**Leu-Gly**

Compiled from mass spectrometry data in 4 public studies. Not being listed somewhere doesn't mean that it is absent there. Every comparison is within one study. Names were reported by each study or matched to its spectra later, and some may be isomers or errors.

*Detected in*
thyroid (Homo sapiens); 1 study
feces (Mus musculus); 1 study
kidney (Rattus norvegicus); 1 study
adrenal gland (Rattus norvegicus); 1 study
colon (Rattus norvegicus); 1 study
spleen (Rattus norvegicus); 1 study
ovary (Rattus norvegicus); 1 study

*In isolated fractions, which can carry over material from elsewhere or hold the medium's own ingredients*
cultured cells, culture medium (Veillonella parvula); 1 study

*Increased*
specific pathogen free microbiota vs germ-free, in feces of adult male C57BL/6 mice: 3.9-fold (n=6)